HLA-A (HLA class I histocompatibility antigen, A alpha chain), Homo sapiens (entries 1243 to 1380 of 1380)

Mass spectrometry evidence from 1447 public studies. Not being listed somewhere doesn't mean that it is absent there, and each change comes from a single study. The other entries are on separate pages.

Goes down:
HSV-1 RF (3 h) vs mock — nuclear fraction of primary human foreskin fibroblasts — 1.9x (n=3)
hydrocortisone (2.75 µM, 48 h) vs vehicle — human H1944 lung adenocarcinoma cells grown after hormone deprivation — 1.8x (n=3)
V8 protease (24 h) vs vehicle control — culture medium of human HaCaT keratinocytes — 1.9x (n=5)
BI03058451 (1 µM, 24 h) vs DMSO — human HEK293 cells — 2x (n=3)
cycloheximide (100 µg/ml, 24 h) vs DMSO — human HEK293 cells — 2x (n=3)
CC-885 (1 µM, 24 h) vs DMSO — human HEK293 cells — 2x (n=3)
DMAC1 knockout vs wild type — human HEK293T cells — 1.8x (n=3)
low-dose deoxynivalenol vs DMSO vehicle — differentiated human HepaRG hepatocyte-like cells — 1.5x (n=4)
HNF4A DNA-binding domain deletion vs wild type, at day 9 — hepatic progenitor cells (day 9 of differentiation) derived from human embryonic stem cells — 5.3x (n=4)
HNF4A SUMO consensus motif mutant (K365R, D367A) vs wild type, at day 9 — hepatic progenitor cells (day 9 of differentiation) derived from human embryonic stem cells — 1.8x (n=4)
HNF4A DNA-binding domain deletion vs wild type, at day 16 — immature hepatocytes (day 16 of differentiation) derived from human embryonic stem cells — 32x (n=4)
PRMT6 knockout vs none, both in JMJD5 knockout cells — human HepG2 cells — 1.5x (n=3)
vaccinia virus infection (18 h) vs mock — human HFFF-TERT fibroblasts, cell-surface glycoprotein enrichment — 1.4x (n=2)
ATRA (10 µM, 72 h) vs no ATRA, wild type — human HL-60 cells — 1.6x (n=2)
narciclasine (24 h) vs DMSO — human HMC3 microglial cells — 1.6x (n=3)
MERS-CoV infection (24 h) vs mock — human Huh7 hepatoma cells — 1.8x (n=3)
Zika virus infection vs mock, in empty-vector control cells — human Huh7.5 hepatoma cells transduced with lentivirus — 4.2x (n=4)
day 4 vs day 0 of neuronal differentiation — H9 human embryonic stem cells differentiating into induced neurons by NGN2 induction — 3.4x (n=2)
day 6 vs day 0 of neuronal differentiation — H9 human embryonic stem cells differentiating into induced neurons by NGN2 induction — 4.3x (n=2)
day 8 vs day 0 of neuronal differentiation — H9 human embryonic stem cells differentiating into induced neurons by NGN2 induction — 3.9x (n=2)
day 10 vs day 0 of neuronal differentiation — H9 human embryonic stem cells differentiating into induced neurons by NGN2 induction — 3.8x (n=2)
day 12 vs day 0 of neuronal differentiation — H9 human embryonic stem cells differentiating into induced neurons by NGN2 induction — 4.7x (n=2)
9 days of differentiation vs undifferentiated iPSCs — human iPSC-derived NGN2-induced glial-free excitatory neurons (igNeurons) differentiated from iPSCs — 1.7x (n=3)
day 7 of neuronal induction vs undifferentiated iPSCs — human iPSC-derived cells carrying doxycycline-inducible NGN2, cultured feeder-free — 3.5x (n=3)
day 14 of neuronal induction vs undifferentiated iPSCs — human iPSC-derived cells carrying doxycycline-inducible NGN2, cultured feeder-free — 2.7x (n=3)
iPSC 201B7 vs parental dermal fibroblasts — human induced pluripotent stem cells 201B7 vs human dermal fibroblasts HDF1388 in culture — 5.9x (n=3)
day 17 of differentiation vs day 0 — human induced pluripotent stem cells differentiated into keratinocytes in culture — 2.7x (n=5)
day 3 of neuronal differentiation vs undifferentiated iPSCs — human KOLF2.1J iPSCs differentiated into neurons in culture — 1.8x (n=5)
day 7 of neuronal differentiation vs undifferentiated iPSCs — human KOLF2.1J iPSCs differentiated into neurons in culture — 3.7x (n=5)
day 10 of neuronal differentiation vs undifferentiated iPSCs — human KOLF2.1J iPSCs differentiated into neurons in culture — 5.5x (n=5)
day 14 of neuronal differentiation vs undifferentiated iPSCs — human KOLF2.1J iPSCs differentiated into neurons in culture — 5.1x (n=5); this study has 2 more such comparisons
day 3 vs day 0 of doxycycline-induced NGN3 differentiation — human NGN3-inducible iPSC-derived neurons (NGN3m line) differentiated in culture — 2.7x (n=3)
day 5 vs day 0 of doxycycline-induced NGN3 differentiation — human NGN3-inducible iPSC-derived neurons (NGN3m line) differentiated in culture — 3.4x (n=3)
day 7 of differentiation vs day 0 iPSCs — human Ff-I01 iPSCs differentiated into hepatocyte-like cells in 2D culture — 1.7x (n=3)
day 9 of differentiation vs day 0 iPSCs — human Ff-I01 iPSCs differentiated into hepatocyte-like cells in 2D culture — 2.1x (n=3)
day 11 of differentiation vs day 0 iPSCs — human Ff-I01 iPSCs differentiated into hepatocyte-like cells in 2D culture — 2.4x (n=3)
day 13 of differentiation vs day 0 iPSCs — human Ff-I01 iPSCs differentiated into hepatocyte-like cells in 2D culture — 2.3x (n=3)
day 17 of differentiation vs day 0 iPSCs — human Ff-I01 iPSCs differentiated into hepatocyte-like cells in 2D culture — 1.9x (n=2)
chronic BRAF-inhibitor resistant vs parental, both DMSO-treated — human K029A melanoma cells — 2.8x (n=3)
LNCaP prostate cancer cells vs benign RWPE-1 cells, both in MEM — human LNCaP prostate cancer cells vs human RWPE-1 benign prostate epithelial cells — 11x (n=3)
compound T (48 h) vs DMSO — human LNCaP cells — 1.6x (n=3)
M2a vs M1 polarization, both in 2D culture — human macrophages cultured on type I collagen — 2.7x (n=2)
long-term estrogen-deprived (LTED) cells in their own estrogen-free medium vs parental cells in normal medium — human MCF7 breast cancer cells — 2.7x (n=3)
long-term estrogen deprivation vs parental regular medium — human MCF7 breast cancer cells — 5.3x (n=3)
palbociclib (7 days) vs DMSO — serum-free culture medium of human MDA-MB-231 breast cancer cells — 1.4x (n=3)
M2a (M-CSF, then IL-4 and IL-13) vs M1 (GM-CSF, then LPS and IFN-γ) — primary human monocyte-derived macrophages differentiated in vitro from blood CD14+ monocytes — 5.1x (n=4)
M2c (M-CSF, then IL-10) vs M1 (GM-CSF, then LPS and IFN-γ) — primary human monocyte-derived macrophages differentiated in vitro from blood CD14+ monocytes — 4.8x (n=4)
neural progenitor cells vs pluripotent stem cells — neural progenitor cells differentiated from human induced pluripotent stem cells vs human induced pluripotent stem cells — 12x (n=6)
day 21 neural stem cells vs day 0 iPSCs — 3D neural stem cell spheroids derived from human SBAD2 iPSCs by neural induction vs human SBAD2 induced pluripotent stem cells — 1.6x (n=5)
crenolanib vs PDGFB — conditioned medium of human pancreatic stellate cells — 1.6x (n=3)
JNJ-64619178 plus indisulam (96 h) vs DMSO — human PSN1 pancreatic cancer cells — 1.5x (n=8)
STAU1 knockdown vs control — human RD embryonal rhabdomyosarcoma cells — 2.7x (n=3)
KSFM vs MEM culture medium in RWPE-1 cells — human RWPE-1 benign prostate epithelial cells — 2.7x (n=3)
differentiated vs undifferentiated, wild type — human SH-SY5Y neuroblastoma cells — 1.9x (n=3)
ST8Sia2 siRNA silencing vs transfection reagent alone, both infected with T. cruzi — human SH-SY5Y neuroblastoma cells infected with Trypanosoma cruzi — 1.7x (n=3)
3% FBS vs 10% FBS, both with retinoic acid for 6 days — human SH-SY5Y neuroblastoma cells — 2.3x (n=3)
synovial sarcoma vs undifferentiated pleomorphic sarcoma — formalin-fixed paraffin-embedded soft tissue sarcoma tumours from patients — 3.1x (n=8)
GPX1 shRNA knockdown vs non-targeting control shRNA — human T-5H-FC#1 myxoid liposarcoma model cells transduced with lentiviral shRNA, grown as adherent monolayer cultures — 1.9x (n=3)
OPE mixture 1:20,000 vs vehicle — human THP-1 macrophages — 1.4x (n=3)
prostratin vs untreated — human U1 promonocytic cells latently infected with HIV-1 — 1.7x (n=3)
GRASP55 knockout vs wild type — secreted proteins in culture medium of human WI-26 fibroblasts — 1.6x (n=4)

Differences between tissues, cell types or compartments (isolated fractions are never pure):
embryonal carcinoma cells vs foreskin fibroblasts — Homo sapiens — 8.8x lower (n=3)
primary adipocytes vs stromal vascular fraction — Homo sapiens — 4.8x lower (n=7)
EV-rich SEC fraction vs bulk protein SEC fraction — Homo sapiens ascites — 23x higher (n=12)
density fraction 4 (endo-lysosomal-enriched EVs) vs fraction 1 (plasma membrane-enriched EVs) — extracellular vesicles isolated by density gradient from postmortem brain tissue of individuals with Alzheimer's disease — 1.9x lower (n=8)
P1 subpopulation vs unfractionated bulk sEVs — Homo sapiens cardiac progenitor cells extracellular vesicles — 2.4x higher (n=4)
P2 subpopulation vs unfractionated bulk sEVs — Homo sapiens cardiac progenitor cells extracellular vesicles — 1.8x lower (n=4)
P3 subpopulation vs unfractionated bulk sEVs — Homo sapiens cardiac progenitor cells extracellular vesicles — 4.2x lower (n=4)
P1 vs P2 subpopulation — small extracellular vesicles from human cardiac progenitor cell cultures, SEC-separated — 5.3x higher (n=4)
membrane/organelle fraction vs cytosol, resting cells — Homo sapiens CD4+ T cells — 2.3x higher (n=3)
isolated cerebral vessels vs bulk cortical tissue — cortical brain tissue of healthy adult humans — 9.2x higher (n=4)
nucleus vs cytoplasm in mock-infected cells — Homo sapiens cultured cells — 5.3x lower (n=4)
cultured fibroblasts vs cultured keratinocytes — Homo sapiens — 2.9x higher (n=5)
non-vesicular fraction vs small EVs — conditioned medium of human DiFi colorectal cancer cells grown in a 3D hollow-fiber bioreactor — quantified only in Small EVs (n=4)
embryonic stem cells vs foreskin fibroblasts — Homo sapiens — 4x lower (n=3)
epithelium overlying fibroblastic foci vs IPF alveoli — laser-capture microdissected formalin-fixed lung tissue from humans — 2.1x lower (n=11)
fibroblasts vs embryonic stem cells — Homo sapiens — 5.9x higher (n=3)
fibroblastic focus vs adjacent alveoli — Homo sapiens — 2.6x lower (n=6)
fibroblastic foci vs IPF alveoli — laser-capture microdissected formalin-fixed lung tissue from humans — 4.4x lower (n=12)
fibroblasts vs iPSCs — Homo sapiens — 3.7x higher (n=3)
foreskin fibroblasts vs HS980 embryonic stem cells — Homo sapiens — 1.7x higher (n=3)
nuclear vs cytoplasmic fraction, mock-infected — Homo sapiens foreskin fibroblasts — 2.8x lower (n=3)
plasma membrane vs crude membrane in HBMEC/ciB cells — Homo sapiens HBMEC/ciB cells — 1.8x higher (n=3)
HBMEC/ciB vs hCMEC/D3 plasma membrane — Homo sapiens plasma membrane — 3.1x lower (n=3)
plasma membrane vs crude membrane in hCMEC/D3 cells — Homo sapiens hCMEC/D3 cells — 1.6x higher (n=3)
immortalized HCMEC/D3 cells vs primary HBMVEC — Homo sapiens — 4.6x higher (n=3)
HCT116 vs HCT15 cells, both with BSA vehicle — Homo sapiens — 1.5x higher (n=6)
microsomes vs cell lysate — human HEK293T cells expressing cleavable epitope-tagged REEP5 — 2.2x higher (n=3)
microsomes vs cell lysate — human HEK293T cells expressing cleavable epitope-tagged SEC61b — 2x higher (n=3)
hepatic stellate cells vs hepatocytes — Homo sapiens — 5.4x higher (n=3)
HepG2 cells vs PH5CH hepatocytes — Homo sapiens — 1.6x lower (n=3)
HLE cells vs PH5CH hepatocytes — Homo sapiens — 2.1x lower (n=3)
HT-29 cells vs iPSCs — Homo sapiens — 1.7x higher (n=3)
HUVECs vs iPSCs — Homo sapiens — 3.6x higher (n=3)
hiPS cells vs HEK293 cells, both carrying inducible KRAB-dCas9 — Homo sapiens — 3.5x lower (n=3)
30,000 g pellet vs 10,000 g pellet — extracellular vesicles from conditioned medium of human Jurkat cells — 1.8x higher (n=3)
100,000 g pellet vs 10,000 g pellet — extracellular vesicles from conditioned medium of human Jurkat cells — 2.2x higher (n=3)
KURAMOCHI vs OVSAHO cells — Homo sapiens — 1.9x higher (n=6)
KURAMOCHI vs NIHOVCAR3 cells — Homo sapiens — 2.2x higher (n=6)
KURAMOCHI vs CAOV3 cells — Homo sapiens — 2.5x lower (n=6)
CD44-negative GLAST-negative oligodendrocyte-like cells vs CD44-positive GLAST-positive astrocyte-like cells — sorted cells of the IDH1-mutant astrocytoma-derived line LGG275 after growth factor withdrawal — 1.7x lower (n=3)
liver sinusoidal endothelial cells vs hepatocytes — Homo sapiens — 3.8x higher (n=3)
low-density vs normal-density neutrophils, both after surgery — Homo sapiens — 2.1x higher (n=4)
blood vessels vs alveoli — laser-microdissected formalin-fixed paraffin-embedded lung sections from people with idiopathic pulmonary fibrosis — 2.4x lower (n=3)
MCF-7 vs HEK293 cells — Homo sapiens — 2.8x lower (n=3)
MDA-MB-231 exosomes vs MCF7 exosomes — Homo sapiens extracellular vesicles — 4.9x higher (n=4)
MDA-MB-453 exosomes vs MCF7 exosomes — Homo sapiens extracellular vesicles — 5.4x lower (n=4)
monocytes vs CD8+ T cells — Homo sapiens — 1.8x lower (n=4)
extracellular vesicle fraction vs soluble factor fraction — serum-free conditioned medium of human MRC5 lung fibroblasts — 2.5x higher (n=5)
nucleus vs cytosol — human neural stem cells — 1.8x higher (n=4)
hSYN1::dTomato+ neurons vs SOX2::EGFP+ progenitors at day 90 — Homo sapiens — 1.4x lower (n=3)
islets vs exocrine tissue, non-pregnant — Homo sapiens — 1.7x higher (n=6)
RKO cells vs iPSCs — Homo sapiens — 3.6x higher (n=3)
RS4;11 B-ALL cells vs EBV B lymphoblastoid cells — Homo sapiens cell surface — 6.8x lower (n=3)
SCC-25 cells vs HSC-6 cells — Homo sapiens — 17x higher (n=3)
small extracellular vesicles vs cell lysate — human SW480 colorectal cancer cells — 48x higher (n=3)
large extracellular vesicles vs cell lysate — human SW480 colorectal cancer cells — 37x higher (n=3)
small membrane-bound remnants vs cell lysate — human SW480 colorectal cancer cells — 18x higher (n=3)
small extracellular vesicles vs cell lysate — human SW620 colorectal cancer cells — 35x higher (n=3)
large extracellular vesicles vs cell lysate — human SW620 colorectal cancer cells — 29x higher (n=3)
small membrane-bound remnants vs cell lysate — human SW620 colorectal cancer cells — 9.5x higher (n=3)
extruded nanovesicles vs whole cell lysate — Homo sapiens trophectoderm stem cells — 2x higher (n=5)
extracellular vesicles vs whole cell lysate — Homo sapiens trophectoderm stem cells — 14x higher (n=6)
whole adipose tissue vs stromal vascular fraction — Homo sapiens — 2.3x lower (n=7)

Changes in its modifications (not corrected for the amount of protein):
S343 phosphorylation (P04439): 10% serum (10 min) vs untreated — human cardiac myocytes (HCM) in culture — 2.4x lower (n=4)
S343 phosphorylation (P04439): activation for 15 min vs unstimulated — human Jurkat T cells — 5x higher (n=3)
S343 phosphorylation (P04439): activation for 6 h vs unstimulated — human Jurkat T cells — 5x higher (n=3)
S343 phosphorylation (P04439): activation for 18 h vs unstimulated — human Jurkat T cells — 3.5x higher (n=3)
S343 phosphorylation (P04439): SCF (30 min) vs untreated — human skin-derived mast cells cultured from skin — 5.1x higher (n=3)
S343 phosphorylation (P04439): SCF (30 min) vs untreated — human skin-derived mast cells cultured from foreskin tissue — 5.1x higher (n=3)
S352 phosphorylation (P04439): USP7 inhibitor (4 h) vs untreated — human retinal pigment epithelial cells — 1.4x lower (n=2)
S352 phosphorylation (P04439): DYRK1A(WT)-SFB overexpression vs parental — human RPE-1 retinal pigment epithelial cells — 1.5x higher (n=4)
S352 phosphorylation (P04439): kinase-dead DYRK1A(K188R)-SFB vs wild-type DYRK1A-SFB overexpression — human RPE-1 retinal pigment epithelial cells — 1.7x lower (n=4)
S356 phosphorylation (P04439): DYRK1A(WT)-SFB overexpression vs parental — human RPE-1 retinal pigment epithelial cells — 1.7x higher (n=4)
S356 phosphorylation (P04439): kinase-dead DYRK1A(K188R)-SFB vs wild-type DYRK1A-SFB overexpression — human RPE-1 retinal pigment epithelial cells — 1.8x lower (n=4)
S359 phosphorylation (P04439): okadaic acid vs untreated — human retinal pigment epithelial cells — 1.4x higher (n=3)
S359 phosphorylation (P04439): DYRK1A(WT)-SFB overexpression vs parental — human RPE-1 retinal pigment epithelial cells — 1.5x higher (n=4)
S359 phosphorylation (P04439): kinase-dead DYRK1A(K188R)-SFB vs wild-type DYRK1A-SFB overexpression — human RPE-1 retinal pigment epithelial cells — 1.6x lower (n=4)